# Oryza sativa Os07g0608500 – 30S ribosomal protein S3, chloroplastic

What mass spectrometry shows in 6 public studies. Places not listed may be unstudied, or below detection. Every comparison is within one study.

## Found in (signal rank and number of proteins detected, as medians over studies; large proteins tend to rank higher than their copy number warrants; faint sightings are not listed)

* cultured cells: rank 86 of 1900 (1 study)
* seed: rank 1100 of 6000 (1 study)
* shoot: rank 1300 of 4300 (1 study)
* shoot (Oryza sativa with Rhizoctonia solani): rank 1300 of 4300 (1 study)
* seedling: rank 1400 of 4200 (1 study)
* leaf: rank 2200 of 7500 (3 studies, 160 to 2200)

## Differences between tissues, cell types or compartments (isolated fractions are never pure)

* Oryza sativa | seed vs leaf | 2.4x higher (n=3)